Title: Homo sapiens CERS5, Ceramide synthase 5

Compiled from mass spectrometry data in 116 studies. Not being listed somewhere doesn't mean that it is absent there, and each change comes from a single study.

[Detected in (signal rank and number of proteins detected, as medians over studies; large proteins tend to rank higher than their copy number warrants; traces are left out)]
IMR-90 cells  #2100 of 7500 (1 study)
SEM cells  #2700 of 8100 (1 study)
HCC1937 cells  #2200 of 4100 (1 study)
astrocytes  #2600 of 4800 (2 studies, 2500 to 2600)
MRC-5 cells (Homo sapiens with Simian adenovirus Y25 with Severe acute respiratory syndrome coronavirus 2)  #3000 of 5900 (1 study)
MRC-5 cells  #3000 of 5900 (1 study)
astrocytes (Homo sapiens with Severe acute respiratory syndrome coronavirus 2)  #3100 of 5600 (1 study)
BT-20 cells  #2600 of 4000 (1 study)
valve interstitial cells  #3700 of 7600 (1 study)
astrocytes (Homo sapiens with Human immunodeficiency virus 1 with Severe acute respiratory syndrome coronavirus 2)  #3200 of 5600 (1 study)
PSN1 cells  #4100 of 8900 (1 study)
kidney tubular epithelial cells  #4200 of 9200 (1 study)
embryoid bodies  #4300 of 9500 (1 study)
midbrain organoids  #3500 of 6300 (1 study)
hepatic stellate cells  #3600 of 6400 (1 study)
A673 cells  #3700 of 6300 (1 study)
stem cell-derived cerebral organoids  #3500 of 5600 (1 study)
skin fibroblasts  #4100 of 7300 (2 studies, 3900 to 4200)
BLM cells  #4300 of 7700 (1 study)
TIG-3 cells  #4000 of 6700 (1 study)
A375 cells  #4500 of 8500 (2 studies, 3600 to 5500)
MIA PaCa-2 cells  #4300 of 7700 (2 studies)
N/TERT-1 keratinocytes  #4100 of 6900 (1 study)
CD4+ T cells  #4300 of 7700 (1 study)
SH-SY5Y cells  #4700 of 9000 (4 studies, 3800 to 5400)
1BR3-hTERT cells  #4300 of 7400 (1 study)
SK-MEL-2 cells  #4100 of 6600 (1 study)
microglia  #4300 of 7200 (1 study)
OVCAR-8 cells  #4200 of 6600 (1 study)
NCI-H2030 cells  #4600 of 7900 (1 study)
LPS141 cells  #4700 of 8200 (1 study)
CD8+ CAR-T cells  #4100 of 6400 (1 study)
neural stem cells  #4700 of 8400 (2 studies, 2700 to 6700)
SW1463 cells  #4900 of 8600 (1 study)
A549 cells (Homo sapiens with Simian adenovirus Y25 with Severe acute respiratory syndrome coronavirus 2)  #4200 of 6400 (1 study)
Jurkat cells  #4600 of 7500 (1 study)
glioblastoma cells  #5000 of 8700 (2 studies, 4500 to 5400)
MCF7 cells  #4500 of 7200 (3 studies, 2100 to 4800)
lung endothelial cells  #4900 of 8500 (1 study)
PANC-1 cells  #4900 of 8500 (2 studies, 4500 to 5400)
HCT116 cells  #5000 of 8700 (4 studies, 3700 to 7500)
brain endothelial cells  #5000 of 8500 (1 study)
induced pluripotent stem cells  #5300 of 9600 (3 studies, 4600 to 5700)
RKO cells  #4600 of 7300 (1 study)
SK-MEL-147 cells  #4800 of 8000 (1 study)
ovarian tumor  #5200 of 8900 (1 study)
pericytes  #4400 of 6500 (1 study)
NCI-H1975 cells  #4900 of 7900 (1 study)
blood outgrowth endothelial cells  #5100 of 8300 (1 study)
GSC456 glioblastoma stem cells  #4600 of 7000 (1 study)
aortic endothelial cells  #5200 of 8600 (1 study)
pancreatic tumor  #4900 of 7600 (1 study)
pancreatic islets  #4700 of 6900 (1 study)
U2OS cells  #4900 of 7600 (3 studies, 4300 to 5100)
iPSC-derived macrophages  #5400 of 9100 (1 study)
A549 cells  #4900 of 7500 (4 studies, 4300 to 5500)
HEK293 cells  #5300 of 8600 (8 studies, middle half 4700 to 6100)
HepG2 cells  #5200 of 8200 (5 studies, 4600 to 5700)
liver sinusoidal endothelial cells  #4800 of 6800 (1 study)
Huh7 cells (Homo sapiens with MERS coronavirus)  #4800 of 6900 (1 study)
liver endothelial cells  #5300 of 8400 (1 study)
endothelial colony forming cells  #5300 of 8300 (1 study)
HEK293T cells  #5200 of 7800 (3 studies, 3800 to 6000)
U937 cells  #5000 of 7300 (1 study)
cultured cancer cells  #5400 of 8300 (1 study)
HAP1 cells  #5500 of 8600 (3 studies, 4600 to 5800)
NCI-H929 cells  #5500 of 8500 (1 study)
induced neurons  #5200 of 7600 (1 study)
iPSC-derived neural cells  #5500 of 8300 (1 study)
HUVEC  #5500 of 8500 (1 study)
fibroblasts  #5300 of 7600 (1 study)
HT-1080 cells  #5700 of 8900 (1 study)
KCNR cells  #5700 of 8700 (1 study)
A431 cells  #5400 of 7900 (1 study)
Merkel cell carcinoma xenograft tumor (Homo sapiens with Mus musculus)  #6300 of 11000 (1 study)
T-REx-293 cells  #5800 of 8900 (1 study)
A549 cells (Homo sapiens with Influenza A virus)  #5800 of 8800 (2 studies, 5600 to 6000)
Mast97 cells  #5900 of 8700 (1 study)
SW480 cells  #5900 of 8500 (1 study)
kidney endothelial cells  #5900 of 8500 (1 study)
iPSC-derived cardiomyocytes  #7000 of 11000 (1 study)
prostate cancer cells  #6700 of 9600 (1 study)
MDA-MB-468 cells  #7400 of 11000 (1 study)
1321N1 cells  #7400 of 11000 (1 study)
Huh7 cells  #7400 of 11000 (1 study)
SK-MEL-28 cells  #7500 of 11000 (1 study)

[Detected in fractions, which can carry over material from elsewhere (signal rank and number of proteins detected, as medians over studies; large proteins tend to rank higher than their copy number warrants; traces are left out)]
Kelly cells, plasma membrane  #400 of 3400 (1 study)
glioblastoma cells, mitochondria-associated membranes  #1900 of 7500 (1 study)

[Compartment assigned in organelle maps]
endoplasmic reticulum  Flp-In 293 cells, U2OS cells, A549 cells

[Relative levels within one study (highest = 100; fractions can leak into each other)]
BT-549 cells 100, MCF7 cells 81, LCC2 cells 76, HCC1937 cells 69, down to HCC1569 cells 49
SK-MEL-2 cells 100, BLM cells 81, MCF7 cells 75, LPS141 cells 73, down to K562 cells 25

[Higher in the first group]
hypoxia (1% O2, 1 week) vs normoxia (21% O2) [human HEK293 wild-type cells]: 1.7-fold (n=3)
MERS-CoV infection (24 h) vs mock [human Huh7 hepatoma cells]: 1.5-fold (n=3)
day 2 vs day 0 of neuronal differentiation [H9 human embryonic stem cells differentiating into induced neurons by NGN2 induction]: 1.4-fold (n=2)
HSV-1 (MOI 1, 5 days) vs mock infection [human iPSC-derived (KOLF2.1J) neurons differentiated for 21 days]: 1.9-fold (n=3)
CDS2 knockout vs control sgRNA [human K562 leukemia cells]: 1.5-fold (n=4)
TGF-β1 (10 days) vs untreated [human MCF10A cells]: 1.7-fold (n=2)
long-term estrogen-deprived (LTED) cells in their own estrogen-free medium vs parental cells in normal medium [human MCF7 breast cancer cells]: 2-fold (n=3)
long-term estrogen deprivation vs parental regular medium [human MCF7 breast cancer cells]: 1.7-fold (n=3)
palbociclib (7 days) vs DMSO, in serum-containing medium [human MDA-MB-231 breast cancer cells]: 1.4-fold (n=2)
chemotherapy vs DMSO [human SW620 colorectal adenocarcinoma cells expressing HLA-A*03:01]: 1.5-fold (n=3)
DON plus prostratin vs untreated [human U1 promonocytic cells latently infected with HIV-1]: 1.4-fold (n=3)
DON plus prostratin vs untreated [human U937 promonocytic cells]: 1.4-fold (n=3)
TBXT-inhibiting DARPin D4 vs control DARPin E3_5, both with non-targeting sgRNA [human UM-Chor1 chordoma cells expressing Cas9]: 1.8-fold (n=3)

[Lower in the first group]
HIV-1 and SARS-CoV-2 co-infection vs mock [primary human brain astrocytes cultured from healthy cortical tissue]: 1.6-fold (n=3)
SARS-CoV-2 infection (24 h) vs mock [human Calu-3 cells]: 1.5-fold (n=3)
Torin vs DMSO [cultured human cells (FamC set)]: 1.3-fold (n=4)
conversion into adipocyte-like cells vs non-converted fibroblasts [normal human dermal fibroblasts cultured in vitro]: 2.5-fold (n=6)
14 days of differentiation (PBS) vs undifferentiated [human neural stem cells differentiated in culture for 14 days vs human neural stem cells in culture]: 2.5-fold (n=3)
Ngn2-induced neurons (18 days) vs hiPSCs [human hiPSC-derived Ngn2-induced neurons vs human hiPSCs]: 88-fold (n=2)
differentiation day 4 (96 h) vs proliferating myoblasts (day -1) [immortalized human KM155C25 skeletal muscle satellite cells]: 1.6-fold (n=3)
JNJ-64619178 plus indisulam (96 h) vs DMSO [human PSN1 pancreatic cancer cells]: 2-fold (n=8)

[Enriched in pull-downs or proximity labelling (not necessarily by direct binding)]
anti-SSBP1 antibody vs control IgG [antibody-guided proximity-labeling pull-downs from human HEK293T cells]: quantified only in SSBP1 antibody (n=3)
anti-TOMM20 antibody vs control IgG [antibody-guided proximity-labeling pull-downs from human HEK293T cells]: 6.2-fold (n=3)
ARL6IP1 homodimer (V1-ARL6IP1/V2-ARL6IP1) pull-down vs Venus control [GFP-Trap pull-downs from human HEK293T cells transiently expressing split-Venus constructs]: quantified only in ARL6IP1 homodimer (n=3)
FAM134B BiCAP pull-down vs control vector pull-down [anti-GFP BiCAP pull-downs from human HEK293T cells co-expressing V1 and V2 constructs]: quantified only in FAM134B (n=3)
FAM134B BiCAP pull-down vs control vector pull-down, both with Torin 1 [anti-GFP BiCAP pull-downs from human HEK293T cells co-expressing V1 and V2 constructs]: quantified only in FAM134B Torin (n=3)
TurboID-TMEM120A vs TurboID-NES [streptavidin pull-downs from ER membrane fractions of human HEK293T cells treated with oleic acid]: 4.9-fold (n=3)
PRICKLE2 miniTurboID vs miniTurboID alone [streptavidin pull-downs of biotinylated proteins from human HEK293 T-REx cells expressing miniTurboID-V5]: 5.8-fold (n=5)
PRICKLE3 miniTurboID vs miniTurboID alone [streptavidin pull-downs of biotinylated proteins from human HEK293 T-REx cells expressing miniTurboID-V5]: 6.6-fold (n=5)
mEGFP-SEC22B pull-down vs mEGFP alone pull-down [GFP-Trap pull-downs from lentivirally transduced human HUVECs]: quantified only in SEC22B-GFP (n=3)

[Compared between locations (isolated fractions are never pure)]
membrane/organelle fraction vs cytosol, resting cells [Homo sapiens CD4+ T cells]: 5.4-fold higher (n=3)
hepatic stellate cells vs hepatocytes [Homo sapiens]: quantified only in Stellate cells (n=3)